Metabolite changes in human MDA-MB-453 breast cancer cells after 48 h of TNFα plus IL-1β

Attached MDA-MB-453 breast cancer cells, cultured with 13C-labelled tryptophan, were treated for 48 hours with the inflammatory cytokines TNFα and IL-1β or with vehicle. The medium was not changed during the experiment. Both cytokines activate NF-κB, which can induce the tryptophan-catabolising enzymes TDO2 and IDO1 of the kynurenine pathway. Cell extracts were analysed by reversed-phase LC-MS in positive ion mode.

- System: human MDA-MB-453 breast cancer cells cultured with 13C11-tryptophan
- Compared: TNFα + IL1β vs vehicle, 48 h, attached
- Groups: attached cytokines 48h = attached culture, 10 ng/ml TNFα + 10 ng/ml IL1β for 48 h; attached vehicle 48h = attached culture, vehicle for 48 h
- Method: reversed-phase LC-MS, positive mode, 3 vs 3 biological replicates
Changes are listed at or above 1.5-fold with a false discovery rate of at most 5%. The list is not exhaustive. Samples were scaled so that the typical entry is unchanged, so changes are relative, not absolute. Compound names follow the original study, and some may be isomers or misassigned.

Of 80 compounds compared, 8 were higher and 14 lower in “attached cytokines 48h” than in “attached vehicle 48h”.

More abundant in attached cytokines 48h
{"molecule": "2-Aminomuconic acid", "fold": "2.8x", "consistent replicates": "3/3"}
{"molecule": "CAR 8:1", "fold": "2.4x", "consistent replicates": "3/3"}
{"molecule": "Uracil", "fold": "2.3x", "consistent replicates": "3/3"}
{"molecule": "Hypoxanthine", "fold": "2.2x", "consistent replicates": "3/3"}
{"molecule": "6-Hydroxykynurenic acid", "fold": "2.2x", "consistent replicates": "3/3"}
{"molecule": "IMP", "fold": "2.1x", "consistent replicates": "3/3"}
{"molecule": "Cysteine", "fold": "1.9x", "consistent replicates": "3/3"}
{"molecule": "8-Methoxykynurenic acid", "fold": "1.8x", "consistent replicates": "3/3"}

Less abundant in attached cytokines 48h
{"molecule": "Kynurenine", "fold": "3.9x", "consistent replicates": "3/3"}
{"molecule": "5-Hydroxyindoleacetic acid", "fold": "3.6x", "consistent replicates": "3/3"}
{"molecule": "CAR 4:0", "fold": "2.2x", "consistent replicates": "3/3"}
{"molecule": "Pyridoxal", "fold": "2.2x", "consistent replicates": "3/3"}
{"molecule": "Tryptophan", "fold": "2.1x", "consistent replicates": "3/3"}
{"molecule": "Methionine", "fold": "1.9x", "consistent replicates": "3/3"}
{"molecule": "Indolepyruvic acid", "fold": "1.8x", "consistent replicates": "3/3"}
{"molecule": "Leucine or Isoleucine", "fold": "1.8x", "consistent replicates": "3/3"}
{"molecule": "Phenylalanine", "fold": "1.8x", "consistent replicates": "3/3"}
{"molecule": "Glutamic acid", "fold": "1.7x", "consistent replicates": "3/3"}
{"molecule": "Valine", "fold": "1.7x", "consistent replicates": "3/3"}
{"molecule": "CAR 6:0", "fold": "1.7x", "consistent replicates": "3/3"}
{"molecule": "Histidine", "fold": "1.6x", "consistent replicates": "3/3"}
{"molecule": "Tyrosine", "fold": "1.6x", "consistent replicates": "3/3"}

Tryptophan and kynurenine are lower with cytokines, while the downstream kynurenine-pathway products 2-aminomuconic acid and 6-hydroxykynurenic acid are higher. This pattern fits faster flow of tryptophan through the pathway. Several essential amino acids, including leucine or isoleucine, valine, phenylalanine, methionine and histidine, are also lower, possibly reflecting greater uptake and use in medium that was not replenished.